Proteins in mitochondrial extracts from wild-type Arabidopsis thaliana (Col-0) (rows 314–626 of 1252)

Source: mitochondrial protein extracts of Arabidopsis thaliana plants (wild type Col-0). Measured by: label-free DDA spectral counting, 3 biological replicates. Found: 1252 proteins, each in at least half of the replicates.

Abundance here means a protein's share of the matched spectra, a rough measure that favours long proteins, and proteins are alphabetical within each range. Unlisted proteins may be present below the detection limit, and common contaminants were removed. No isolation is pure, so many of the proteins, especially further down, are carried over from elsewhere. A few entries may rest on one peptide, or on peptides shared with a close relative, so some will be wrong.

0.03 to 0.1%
ADP,ATP carrier protein 2, mitochondrial (AAC2) [P40941]: annotated in: mitochondrion; ABC transporter B family member 25, mitochondrial (ABCB25) [Q9LVM1]: annotated in: mitochondrion; Acetyl-coenzyme A carboxylase carboxyl transferase subunit beta, chloroplastic (accD) [P56765]: annotated in: plastid and chloroplast; Adenylate kinase 1, chloroplastic (ADK) [Q9ZUU1]: annotated in: plastid and chloroplast; Peroxisomal fatty acid beta-oxidation multifunctional protein AIM1 (AIM1) [Q9ZPI6]: annotated in: peroxisome; Alanine aminotransferase 2, mitochondrial (ALAAT2) [Q9LDV4]: annotated in: mitochondrion; NADP-dependent glyceraldehyde-3-phosphate dehydrogenase (ALDH11A3) [Q1WIQ6]: annotated in: cytoplasm; Aldehyde dehydrogenase family 2 member B7, mitochondrial (ALDH2B7) [Q8S528]: annotated in: mitochondrion.
AMP deaminase (AMPD) [O80452]: annotated in: membrane and microsome membrane; Annexin D1 (ANN1) [Q9SYT0]: annotated in: cytoplasm and cytosol; Allene oxide cyclase 4, chloroplastic (AOC4) [Q93ZC5]: annotated in: plastid and chloroplast; Calcium-dependent mitochondrial ATP-magnesium/phosphate carrier protein 1 (APC1) [Q9FLS8]: annotated in: mitochondrion; Aspartate aminotransferase, chloroplastic (ASP5) [P46248]: annotated in: plastid and chloroplast; Protein of unknown function (DUF1138) (At1g01170) [AT1G01170]; HAD superfamily, subfamily IIIB ac... (At1g04040) [AT1G04040]; 2-oxoadipate dioxygenase/decarboxylase, chloroplastic (At1g07040) [Q9LMJ7]: annotated in: plastid and chloroplast.
Ribosomal protein S18 (At1g07210) [AT1G07210]; ribosomal protein S15A... (AT1G07770.1-AT5G59850.1); ribosomal protein L29 family protein (At1g07830) [AT1G07830]; Translation protein SH... (AT1G09590.1-AT1G09690.1); Leucine--tRNA ligase, cytoplasmic (At1g09620) [F4I116]: annotated in: cytoplasm and cytosol; Probable elongation factor 1-gamma 1 (At1g09640) [O04487]; semialdehyde dehydrogenase family ... (At1g14810) [AT1G14810]; Pentatricopeptide repeat-containing protein At1g15480, mitochondrial (At1g15480) [Q9XI21]: annotated in: mitochondrion.
S15/NS1, RNA-binding protein (At1g15810) [AT1G15810]; light harvesting complex photosyst... (AT1G15820.1); unknown protein (At1g20430) [AT1G20430]; 2-oxoisovalerate dehydrogenase subunit alpha 1, mitochondrial (At1g21400) [Q9LPL5]: annotated in: mitochondrion; Ribosomal ... (AT1G22780.1-AT1G34030.1-AT4G09800.1); Putative methyltransferase At1g22800, mitochondrial (At1g22800) [O80543]: annotated in: mitochondrion; GroES-like family protein (At1g23100) [AT1G23100]; Ribosomal protein L19 family protein (AT1G24240).
FAD/NAD(P)-binding oxidoreductase ... (AT1G24340.1); 3-oxoacyl-[acyl-carrier-protein] reductase, chloroplastic (At1g24360) [P33207]: annotated in: plastid and chloroplast; unknown protein (At1g26750) [AT1G26750]; unknown protein (At1g27435) [AT1G27435]; Elongation factor 1-delta 1 (At1g30230) [P48006]; Ribosomal protein L6 f... (AT1G33120.1-AT1G33140.1); NADH dehydrogenase [ubiquinone] 1 beta subcomplex subunit 10-A (At1g49140) [Q9M9B4]: annotated in: mitochondrion; Nucleic acid-binding, OB-fold-like... (AT1G49400.1).
P-loop containing nucleoside triph... (At1g50140) [AT1G50140]; unknown protein (At1g53760) [AT1G53760]; unknown protein (At1g55160) [AT1G55160]; Mitochondrial transcription termin... (AT1G61980.1); Mitochondrial transcription termin... (AT1G61990.1); unknown protein (At1g68680) [AT1G68680]; unknown protein (At1g73940) [AT1G73940]; NADH dehydrogenase [ubiquinone] iron-sulfur protein 8-A, mitochondrial (At1g79010) [Q42599]: annotated in: mitochondrion.
S15/NS1, RNA-binding protein (AT1G80620.1); NADH dehydrogenase [ubiquinone] 1 beta subcomplex subunit 3-A (At2g02510) [O64725]: annotated in: mitochondrion; scramblase-related (At2g04940) [AT2G04940]; Ribosomal protein S7p/... (AT2G07696.1-ATMG01270.1); Di-haem cytochrome, tr... (AT2G07727.1-ATMG00220.1); Alpha-L RNA-binding mo... (AT2G07734.1-ATMG00290.1); Protein of unknown function (DUF1640) (At2g16460) [AT2G16460]; DNA repair protein recA homolog 3, mitochondrial (At2g19490) [Q9ZUP2]: annotated in: mitochondrion.
Mitochondrial ATP synthase subunit... (At2g19680) [AT2G19680]; Ribosomal protein L4/L1 family (At2g20060) [AT2G20060]; unknown protein (At2g23370) [AT2G23370]; Metal-dependent phosphohydrolase (At2g23820) [AT2G23820]; AFG1-like ATPase family protein (At2g25530) [AT2G25530]; unknown protein (At2g28430) [AT2G28430]; catalytics (AT2G30200.1); Tetratricopeptide repeat (TPR)-lik... (At2g31240) [AT2G31240].
unknown protein (At2g31490) [AT2G31490]; NADH dehydrogenase [ubiquinone] 1 alpha subcomplex subunit 13-B (At2g33220) [O49313]: annotated in: mitochondrion; Uncharacterized protein At2g37660, chloroplastic (At2g37660) [O80934]: annotated in: plastid and chloroplast; Uncharacterized protein At2g39795, mitochondrial (At2g39795) [Q8W487]: annotated in: mitochondrion; Mitochondrial glycoprotein family ... (At2g41600) [AT2G41600]; unknown protein (At2g42310) [AT2G42310]; unknown protein (At2g46540) [AT2G46540]; unknown protein (At3g01130) [AT3G01130].
Ribosomal protein L13 family protein (At3g01790) [AT3G01790]; Ribosome recycling factor (At3g01800) [AT3G01800]; NADH dehydrogenase [ubiquinone] iron-sulfur protein 6, mitochondrial (At3g03070) [Q9M9M6]: annotated in: mitochondrion; SWIB/MDM2 domain superfamily protein (At3g03590) [AT3G03590]; Pentatricopeptide repeat-containing protein At3g13150 (At3g13150) [Q9LK58]; unknown protein (At3g17300) [AT3G17300]; P-loop containing nucleoside triph... (At3g19740) [AT3G19740]; unknown protein (At3g21400) [AT3G21400].
Protein of unknown function (DUF185) (At3g28700) [AT3G28700]; Ribosomal protein S10p... (AT3G45030.1-AT5G62300.1); hydrolase family protein / HAD-sup... (At3g45740) [AT3G45740]; Enoyl-[acyl-carrier-protein] reductase, mitochondrial (At3g45770) [Q8LCU7]: annotated in: mitochondrion; unknown protein (AT3G46430.1-AT5G59613.1); Malate dehydrogenase, chloroplastic (At3g47520) [Q9SN86]: annotated in: plastid and chloroplast; unknown protein (AT3G56430.1); mitochondrial ribosomal protein L5... (At3g59650) [AT3G59650].
Pentatricopeptide repeat-containing protein At3g61520, mitochondrial (At3g61520) [Q9M316]: annotated in: mitochondrion; unknown protein (At4g00585) [AT4G00585]; malonyl-CoA decarboxylase family p... (At4g04320) [AT4G04320]; NAD(P)-binding Rossmann-fold super... (At4g09750) [AT4G09750]; Uncharacterized protein At4g13230 (At4g13230) [Q8LFD5]; unknown protein (At4g15640) [AT4G15640]; pleckstrin homology (PH) domain-co... (AT4G17140.3); unknown protein (At4g20150) [AT4G20150].
NAD(P)-binding Rossmann-fold super... (AT4G20760.1); Probable 3-hydroxyisobutyrate dehydrogenase, mitochondrial (At4g20930) [Q9SUC0]: annotated in: mitochondrion; Ribosomal protein L25/Gln-tRNA syn... (At4g23620) [AT4G23620]; Polyketide cyclase/dehydrase and l... (At4g23670) [AT4G23670]; Argininosuccinate synthase, chloroplastic (At4g24830) [Q9SZX3]: annotated in: plastid and chloroplast; Aspartate--tRNA ligase, chloroplastic/mitochondrial (At4g33760) [F4JJT9]: annotated in: plastid and chloroplast; mitochondrial ribosomal protein L1... (AT4G35490.1); Ribosomal protein S24e family protein (At5g02740) [AT5G02740].
Nuclear transport factor 2 (NTF2) ... (At5g04830) [AT5G04830]; 2-oxoisovalerate dehydrogenase subunit alpha 2, mitochondrial (At5g09300) [Q84JL2]: annotated in: mitochondrion; Putative endonuclease or glycosyl ... (AT5G09840.1); unknown protein (At5g13030) [AT5G13030]; unknown protein (At5g15320) [AT5G15320]; Mitochondrial substrate carrier fa... (At5g15640) [AT5G15640]; NAD(P)-binding Rossmann-fold super... (At5g15910) [AT5G15910]; AAA-type ATPase family protein (At5g16930) [AT5G16930].
Rhodanese-like/PpiC domain-containing protein 12, chloroplastic (At5g19370) [Q93WI0]: annotated in: plastid and chloroplast; Elongation factor 1-beta 2 (At5g19510) [Q9SCX3]; unknown protein (AT5G23200.1); KOW domain-containing protein (At5g23535) [AT5G23535]; early nodulin-related (At5g25940) [AT5G25940]; Probable mitochondrial saccharopine dehydrogenase-like oxidoreductase At5g39410 (At5g39410) [Q8LGI2]: annotated in: mitochondrion; unknown protein (AT5G39600.1); Mitochondrial ribosomal protein L27 (At5g39800) [AT5G39800].
Metal-dependent protein hydrolase (AT5G41970.1); Haloacid dehalogenase-like hydrola... (At5g44730) [AT5G44730]; Ribosomal protein L9/RNase H1 (At5g53070) [AT5G53070]; Probable protein phosphatase 2C 76 (At5g53140) [Q94AT1]; SPFH/Band 7/PHB domain-containing ... (AT5G54100.1); Ribosomal protein L31 (At5g55125) [AT5G55125]; ribosomal protein L30 family protein (At5g55140) [AT5G55140]; unknown protein (At5g55610) [AT5G55610].
Malate dehydrogenase [NADP], chloroplastic (At5g58330) [Q8H1E2]: annotated in: plastid and chloroplast; LYR family of Fe/S cluster biogene... (At5g61220) [AT5G61220]; Ribosomal protein L18e/L15 superfa... (AT5G64670.1); Chaperone protein dnaJ 13 (ATJ13) [Q39079]: annotated in: membrane; ATP synthase protein MI25 (ATP4) [Q04613]: annotated in: mitochondrion; 2-Cys peroxiredoxin BAS1, chloroplastic (BAS1) [Q96291]: annotated in: plastid and chloroplast; Heat shock 70 kDa protein BIP2 (BIP2) [Q39043]: annotated in: endoplasmic reticulum and nucleus; Protein BOLA4, chloroplastic/mitochondrial (BOLA4) [Q9LF68]: annotated in: plastid and chloroplast.
Acetyl-coenzyme A carboxylase carboxyl transferase subunit alpha, chloroplastic (CAC3) [Q9LD43]: annotated in: plastid and chloroplast; Carbamoyl phosphate synthase arginine-specific large chain, chloroplastic (CARB) [Q42601]: annotated in: plastid and chloroplast; Cell division control protein 48 homolog A (CDC48A) [P54609]: annotated in: nucleus and cytoplasm; Clathrin heavy chain 2 (CHC2/CHC1) [Q0WLB5]: annotated in: cytoplasmic vesicle membrane and membrane; Cytosolic isocitrate dehydrogenase [NADP] (CICDH) [Q9SRZ6]: annotated in: cytoplasm and cytosol; CLP protease regulatory subunit CLPX3, mitochondrial (CLPX3) [Q66GN9]: annotated in: mitochondrion; Ubiquinone biosynthesis O-methyltransferase, mitochondrial (COQ3) [O49354]: annotated in: mitochondrion; Cytochrome c oxidase assembly protein COX11, mitochondrial (COX11) [Q8GWR0]: annotated in: mitochondrion.
Cytochrome c oxidase subunit 2 (COX2) [P93285]: annotated in: mitochondrion; Cytochrome c oxidase subunit 6a, mitochondrial (COX6A) [Q9T070]: annotated in: mitochondrion; Chloroplast stem-loop binding protein of 41 kDa b, chloroplastic (CSP41B) [Q9SA52]: annotated in: plastid and chloroplast; Triosephosphate isomerase, cytosolic (CTIMC) [P48491]: annotated in: cytoplasm and mitochondrion; Cytochrome c1 1, heme protein, mitochondrial (CYC1-1) [Q9LK29]: annotated in: mitochondrion; Peptidyl-prolyl cis-trans isomerase CYP19-1 (CYP19-1) [Q38900]: annotated in: cytoplasm; D-2-hydroxyglutarate dehydrogenase, mitochondrial (D2HGDH) [O23240]: annotated in: mitochondrion; LL-diaminopimelate aminotransferase, chloroplastic (DAP) [Q93ZN9]: annotated in: plastid and chloroplast.
Bifunctional D-cysteine desulfhydrase/1-aminocyclopropane-1-carboxylate deaminase, mitochondrial (DCD) [F4HYF3]: annotated in: mitochondrion; Delta(24)-sterol reductase (DIM) [Q39085]: annotated in: microsome membrane; 2-oxoisovalerate dehydrogenase subunit beta 2, mitochondrial (DIN4) [Q9LDY2]: annotated in: mitochondrion; Eukaryotic initiation factor 4A-1 (EIF4A1) [P41376]: annotated in: cytoplasm; Eukaryotic translation initiation factor 5A-2 (ELF5A-2) [Q93VP3]: annotated in: cytoplasm and nucleus; Chorismate synthase, chloroplastic (EMB1144) [P57720]: annotated in: plastid and chloroplast; Dihydrolipoyllysine-residue acetyltransferase component 5 of pyruvate dehydrogenase complex, chloroplastic (EMB3003) [Q9C8P0]: annotated in: plastid and chloroplast; Electron transfer flavoprotein subunit alpha, mitochondrial (ETFA) [Q9C6I6]: annotated in: mitochondrion.
Electron transfer flavoprotein subunit beta, mitochondrial (ETFB) [Q9LSW8]: annotated in: mitochondrion; Electron transfer flavoprotein-ubiquinone oxidoreductase, mitochondrial (ETFQO) [O22854]: annotated in: mitochondrion; Protein FATTY ACID EXPORT 3, chloroplastic (FAX3) [Q9ZVH7]: annotated in: plastid and chloroplast; Fructose-bisphosphate aldolase 1, chloroplastic (FBA1) [Q9SJU4]: annotated in: plastid and chloroplast; Bifunctional protein FolD 1, mitochondrial (FOLD1) [A2RVV7]: annotated in: mitochondrion; Folylpolyglutamate synthase (FPGS2) [F4J2K2]: annotated in: mitochondrion; ATP-dependent zinc metalloprotease FTSH 10, mitochondrial (FTSH10) [Q8VZI8]: annotated in: mitochondrion; Fumarate hydratase 2 (FUM2) [Q9FI53]: annotated in: cytoplasm and cytosol.
Glyceraldehyde-3-phosphate dehydrogenase GAPB, chloroplastic (GAPB) [P25857]: annotated in: plastid and chloroplast; Glyceraldehyde-3-phosphate dehydrogenase GAPCP1, chloroplastic (GAPCP1) [Q9SAJ6]: annotated in: plastid and chloroplast; Glutamyl-tRNA(Gln) amidotransferase subunit A, chloroplastic/mitochondrial (GATA) [Q9LI77]: annotated in: mitochondrion and plastid; Glutamyl-tRNA(Gln) amidotransferase subunit B, chloroplastic/mitochondrial (GATB) [Q9FV81]: annotated in: mitochondrion and plastid; Small ribosomal subunit protein mS75 (GCD1) [Q9LVA9]: annotated in: mitochondrion; Probable glutamyl endopeptidase, chloroplastic (GEP) [Q8VZF3]: annotated in: plastid and chloroplast; Glutamine synthetase, chloroplastic/mitochondrial (GLN2) [Q43127]: annotated in: plastid and chloroplast; Glycolate oxidase 2 (GLO2) [Q9LRS0]: annotated in: peroxisome.
Ferredoxin-dependent glutamate synthase 2, chloroplastic (GLU2) [Q9T0P4]: annotated in: plastid and chloroplast; Probable hydroxyacylglutathione hydrolase 2, chloroplastic (GLX2-4) [Q8LDW8]: annotated in: plastid and chloroplast; Probable phospholipid hydroperoxide glutathione peroxidase 6, mitochondrial (GPX6) [O48646]: annotated in: mitochondrion; 14-3-3-like protein GF14 chi (GRF1) [P42643]: annotated in: nucleus and cytoplasm; Glutamate-1-semialdehyde 2,1-aminomutase 2, chloroplastic (GSA2) [Q42522]: annotated in: plastid and chloroplast; Probable glutamate dehydrogenase 3 (GSH3) [Q9S7A0]; Protein SCO1 homolog 1, mitochondrial (HCC1) [Q8VYP0]: annotated in: mitochondrion; Delta-aminolevulinic acid dehydratase 1, chloroplastic (HEMB1) [Q9SFH9]: annotated in: plastid and chloroplast.
Heat shock 70 kDa protein 15 (HSP70-15/HSP70-14) [F4HQD4]: annotated in: cytoplasm and nucleus; Heat shock protein 90-5, chloroplastic (HSP90-5) [Q9SIF2]: annotated in: plastid and chloroplast; Endoplasmin homolog (HSP90-7) [Q9STX5]: annotated in: endoplasmic reticulum; Intermediate cleaving peptidase 55, mitochondrial (ICP55) [F4HZG9]: annotated in: mitochondrion and nucleus; Isocitrate dehydrogenase [NAD] catalytic subunit 6, mitochondrial (IDH6) [Q8LG77]: annotated in: mitochondrion; Translation initiation factor IF3-1, mitochondrial (IF3-1) [Q6NLP2]: annotated in: mitochondrion; 3-isopropylmalate dehydratase large subunit, chloroplastic (IIL1) [Q94AR8]: annotated in: plastid and chloroplast; Alkaline/neutral invertase A, mitochondrial (INVA) [Q9FXA8]: annotated in: mitochondrion.
Isopentenyl-diphosphate Delta-isomerase II, chloroplastic (IPP2) [Q42553]: annotated in: plastid and chloroplast; Iron-sulfur cluster assembly protein 1 (ISU1) [O49627]: annotated in: mitochondrion and cytoplasm; Isovaleryl-CoA dehydrogenase, mitochondrial (IVD) [Q9SWG0]: annotated in: mitochondrion; 3-oxoacyl-[acyl-carrier-protein] synthase I, chloroplastic (KAS1) [P52410]: annotated in: plastid and chloroplast; Leucine aminopeptidase 2, chloroplastic (LAP2) [Q944P7]: annotated in: plastid and chloroplast; Chlorophyll a-b binding protein 1, chloroplastic (LHCB1.3) [P04778]: annotated in: plastid and chloroplast; Chlorophyll a-b binding protein CP29.1, chloroplastic (LHCB4.1) [Q07473]: annotated in: plastid and chloroplast; Chlorophyll a-b binding protein CP26, chloroplastic (LHCB5) [Q9XF89]: annotated in: plastid and chloroplast.
Octanoyltransferase LIP2, mitochondrial (LIP2) [Q9SXP7]: annotated in: mitochondrion; Lipoxygenase 2, chloroplastic (LOX2) [P38418]: annotated in: plastid and chloroplast; Dihydrolipoyllysine-residue acetyltransferase component 4 of pyruvate dehydrogenase complex, chloroplastic (LTA2) [Q9SQI8]: annotated in: plastid and chloroplast; Malate dehydrogenase 1, cytoplasmic (MDH1) [P93819]: annotated in: cytoplasm; Elongation factor G-1, mitochondrial (MEFG1) [Q9C641]: annotated in: mitochondrion; S-adenosylmethionine synthase 4 (METK4) [Q9LUT2]: annotated in: cytoplasm; GrpE protein homolog 1, mitochondrial (Mge1) [Q9FLP3]: annotated in: mitochondrion; MICOS complex subunit MIC10 (MIC10) [Q8LAJ9]: annotated in: mitochondrion.
Enoyl-[acyl-carrier-protein] reductase [NADH], chloroplastic (MOD1) [Q9SLA8]: annotated in: plastid and chloroplast; Multiple organellar RNA editing factor 5, chloroplastic/mitochondrial (MORF5) [Q9C7Y2]: annotated in: mitochondrion and plastid; Mitochondrial pyruvate carrier 1 (MPC1) [Q949R9]: annotated in: mitochondrion; Acyl carrier protein 1, mitochondrial (MTACP1) [P53665]: annotated in: mitochondrion; Mitochondrial outer membrane import complex protein METAXIN (MTX1) [O64471]: annotated in: mitochondrion; NADP-dependent malic enzyme 4, chloroplastic (NADP-ME4) [Q9CA83]: annotated in: plastid and chloroplast; Nucleoside diphosphate kinase 1 (NDK1) [P39207]: annotated in: peroxisome and nucleus; NifU-like protein 4, mitochondrial (NIFU4) [Q9LIG6]: annotated in: mitochondrion.
NifU-like protein 5, mitochondrial (NIFU5) [Q9C8J2]: annotated in: mitochondrion; Thioredoxin reductase 1, mitochondrial (NTR1) [Q39243]: annotated in: cytoplasm and mitochondrion; Cysteine synthase, chloroplastic/chromoplastic (OASB) [P47999]: annotated in: plastid and chloroplast; Outer envelope pore protein 16-1, chloroplastic (OEP161) [Q9ZV24]: annotated in: plastid and chloroplast; Mitochondrial metalloendopeptidase OMA1 (OMA1) [Q9FLI5]: annotated in: mitochondrion; Organellar oligopeptidase A, chloroplastic/mitochondrial (OOP) [Q94AM1]: annotated in: mitochondrion and plastid; Isoleucine--tRNA ligase, chloroplastic/mitochondrial (OVA2) [Q8RXK8]: annotated in: plastid and chloroplast; Mitochondrial inner membrane protein OXA1 (OXA1) [Q42191]: annotated in: mitochondrion.
Pentatricopeptide repeat-containing protein At2g15690, mitochondrial (PCMP-H66) [Q9ZQE5]: annotated in: mitochondrion; Pyruvate dehydrogenase E1 component subunit alpha-3, chloroplastic (PDH-E1 ALPHA) [O24457]: annotated in: plastid and chloroplast; [Pyruvate dehydrogenase (acetyl-transferring)] kinase, mitochondrial (PDK) [Q9SBJ1]: annotated in: mitochondrion; 6-phosphogluconate dehydrogenase, decarboxylating 1, chloroplastic (PGD1) [Q9SH69]: annotated in: plastid and chloroplast; 6-phosphogluconate dehydrogenase, decarboxylating 3, chloroplastic (PGD3) [Q9FFR3]: annotated in: plastid and chloroplast; D-3-phosphoglycerate dehydrogenase 2, chloroplastic (PGDH2) [O04130]: annotated in: plastid and chloroplast; Glucose-6-phosphate isomerase 1, chloroplastic (PGI1) [Q8H103]: annotated in: plastid and chloroplast; Phosphoglycerate kinase 3, cytosolic (PGK3) [Q9SAJ4]: annotated in: cytoplasm.
Prohibitin-4, mitochondrial (PHB4) [Q9LK25]: annotated in: mitochondrion; Plastidial pyruvate kinase 1, chloroplastic (PKP1) [Q9LIK0]: annotated in: plastid and chloroplast; Plastidial pyruvate kinase 2 (PKP2) [Q9FLW9]: annotated in: plastid and chloroplast; Phospholipase D alpha 1 (PLDALPHA1) [Q38882]: annotated in: cytoplasm and cell membrane; Malate dehydrogenase 1, peroxisomal (PMDH1) [O82399]: annotated in: peroxisome; Polyribonucleotide nucleotidyltransferase 2, mitochondrial (PNP2) [Q9S7G6]: annotated in: mitochondrion; Soluble inorganic pyrophosphatase 6, chloroplastic (PPA6) [Q9LXC9]: annotated in: plastid and chloroplast; Peroxiredoxin-2E, chloroplastic (PRXIIE) [Q949U7]: annotated in: plastid and chloroplast.
Photosystem I reaction center subunit II-1, chloroplastic (psaD1) [Q9S7H1]: annotated in: plastid and chloroplast; Photosystem I reaction center subunit III, chloroplastic (PSAF) [Q9SHE8]: annotated in: plastid and chloroplast; Phosphoserine aminotransferase 1, chloroplastic (PSAT1) [Q96255]: annotated in: plastid and chloroplast; Photosystem II protein D1 (psbA) [P83755]: annotated in: plastid and chloroplast; Photosystem II CP43 reaction center protein (psbC) [P56778]: annotated in: plastid and chloroplast; Photosystem II D2 protein (psbD) [P56761]: annotated in: plastid and chloroplast; Oxygen-evolving enhancer protein 2-1, chloroplastic (PSBP1) [Q42029]: annotated in: plastid and chloroplast; Oxygen-evolving enhancer protein 3-1, chloroplastic (PSBQ1) [Q9XFT3]: annotated in: plastid and chloroplast.
Photosystem II 22 kDa protein, chloroplastic (PSBS) [Q9XF91]: annotated in: plastid and chloroplast; Mitochondrial uncoupling protein 5 (PUMP5) [Q9SJY5]: annotated in: mitochondrion; Adenylosuccinate synthetase, chloroplastic (PURA) [Q96529]: annotated in: plastid and chloroplast; Formyltetrahydrofolate deformylase 1, mitochondrial (PURU1) [Q93YQ3]: annotated in: mitochondrion; Cytochrome b-c1 complex subunit 9, mitochondrial (QCR9) [Q9LXJ2]: annotated in: mitochondrion; Small ribosomal subunit protein RACK1z (RACK1A) [O24456]: annotated in: cytoplasm and nucleus; DNA repair RAD52-like protein 1, mitochondrial (RAD52-1) [Q9FVV7]: annotated in: mitochondrion and nucleus; GTP-binding nuclear protein Ran-1 (RAN1/RAN2/RAN3) [P41916]: annotated in: nucleus.
Ribulose bisphosphate carboxylase small subunit 3B, chloroplastic (RBCS-3B/RBCS-2B) [P10798]: annotated in: plastid and chloroplast; Glycine-rich RNA-binding protein 4, mitochondrial (RBG4) [Q9LIS2]: annotated in: mitochondrion and secreted; RGG repeats nuclear RNA binding protein C (RGGC) [Q9LVT8]: annotated in: nucleus and cytoplasm; DEAD-box ATP-dependent RNA helicase 26 (RH26) [Q9FNM7]; DEAD-box ATP-dependent RNA helicase 9, mitochondrial (RH9) [Q9LUW6]: annotated in: mitochondrion; Large ribosomal subunit protein uL11z (RPL12A/RPL12B) [P50883]; Large ribosomal subunit protein eL13z (RPL13B) [P41127]: annotated in: cytoplasm; Large ribosomal subunit protein eL15y (RPL15B) [Q8VYF1].
Large ribosomal subunit protein eL18x (RPL18C) [Q940B0]; Large ribosomal subunit protein uL2my, C-terminal part (RPL2-C) [Q8VZU4]: annotated in: mitochondrion; Large ribosomal subunit protein uL2mz, N-terminal part (RPL2-N) [P93311]: annotated in: mitochondrion; Large ribosomal subunit protein bL21m (RPL21M) [Q8L9A0]: annotated in: mitochondrion; Large ribosomal subunit protein eL24z (RPL24A/RPL24B) [Q42347]; Large ribosomal subunit protein uL15y (RPL27AB) [Q9LR33]; Large ribosomal subunit protein eL28z (RPL28A) [O82204]: annotated in: cytoplasm and nucleus; Large ribosomal subunit protein eL28y (RPL28C) [Q9M0E2].
Large ribosomal subunit protein uL18y (RPL5B) [P49227]: annotated in: cytoplasm and nucleus; Large ribosomal subunit protein eL6z (RPL6A) [Q9FZ76]; Large ribosomal subunit protein eL8z (RPL7AA/RPL7AB) [P49692]; Large ribosomal subunit protein uL30y (RPL7B) [P60040]; Large ribosomal subunit protein uL2z (RPL8A) [P46286]: annotated in: cytoplasm; Large ribosomal subunit protein uL2x (RPL8C) [Q42064]; Large ribosomal subunit protein P2y (RPP2B) [Q9SLF7]; Small ribosomal subunit protein uS17z (RPS11A) [P16181]: annotated in: cytoplasm.
Small ribosomal subunit protein uS11z (RPS14A) [Q9SIH0]: annotated in: cytoplasm; Small ribosomal subunit protein bS16m/bS16c (RPS16-2) [Q9LTS6]: annotated in: mitochondrion and plastid; Small ribosomal subunit protein eS19z (RPS19A) [Q9SGA6]; Small ribosomal subunit protein uS2m (RPS2) [Q9GCB9]: annotated in: mitochondrion; Small ribosomal subunit protein eS26z (RPS26B/RPS26A) [Q8LPJ7]; Ubiquitin-ribosomal protein eS31y fusion protein (RPS27AB/RPS27AC) [P59232]: annotated in: cytoplasm and nucleus; Small ribosomal subunit protein uS5z (RPS2A) [Q8L8Y0]; Small ribosomal subunit protein uS5x (RPS2C) [P49688].
Small ribosomal subunit protein uS3z (RPS3A/RPS3B) [Q9SIP7]; Small ribosomal subunit protein eS1y (RPS3AB) [Q42262]: annotated in: cytoplasm; Small ribosomal subunit protein uS4z (RPS9B) [Q9LXG1]; Small ribosomal subunit protein uS9m (RPS9M) [Q8L6Z4]: annotated in: mitochondrion; Succinate dehydrogenase [ubiquinone] iron-sulfur subunit 2, mitochondrial (SDH2-2) [Q8LB02]: annotated in: mitochondrion; Serine hydroxymethyltransferase 4 (SHM4) [O23254]: annotated in: cytoplasm; Assimilatory sulfite reductase (ferredoxin), chloroplastic (SIR) [Q9LZ66]: annotated in: plastid and chloroplast; Solanesyl diphosphate synthase 3, chloroplastic/mitochondrial (SPS3) [Q5HZ00]: annotated in: plastid and chloroplast.
3-isopropylmalate dehydratase small subunit 1 (SSU1) [Q9ZW85]: annotated in: plastid and chloroplast; Cysteine--tRNA ligase, chloroplastic/mitochondrial (SYCO) [F4IPY2]: annotated in: plastid and chloroplast; Protein TIC110, chloroplastic (TIC110) [Q8LPR9]: annotated in: plastid and chloroplast; Triosephosphate isomerase, chloroplastic (TIM) [Q9SKP6]: annotated in: plastid and chloroplast; Mitochondrial import inner membrane translocase subunit TIM17-2 (TIM17-2) [Q9SP35]: annotated in: mitochondrion; Mitochondrial import inner membrane translocase subunit TIM23-2 (TIM23-2) [Q38820]: annotated in: mitochondrion; Mitochondrial import inner membrane translocase subunit TIM50 (TIM50) [Q8VYE2]: annotated in: mitochondrion; Protein TOC75-3, chloroplastic (TOC75-3) [Q9STE8]: annotated in: plastid and chloroplast.
Tubulin beta-7 chain (TUBB7) [P29515]: annotated in: cytoplasm and cytoskeleton; Cytochrome b-c1 complex subunit 8-1, mitochondrial (UCRQ-1/UCRQ-2) [Q9SG91]: annotated in: mitochondrion; Cytochrome b-c1 complex subunit 10, mitochondrial (UCRY) [Q94K78]: annotated in: mitochondrion; Probable UMP-CMP kinase 2 (UMK2) [Q6NMK6]: annotated in: cytoplasm and nucleus; V-type proton ATPase subunit a3 (VHA-a3) [Q8W4S4]: annotated in: vacuole; V-type proton ATPase subunit B2 (VHA-B2) [Q9SZN1]: annotated in: vacuole; V-type proton ATPase subunit C (VHA-C) [Q9SDS7]: annotated in: vacuole; V-type proton ATPase subunit E1 (VHA-E1) [Q39258]: annotated in: vacuole.
Single-stranded DNA-binding protein WHY2, mitochondrial (WHY2) [Q8VYF7]: annotated in: mitochondrion.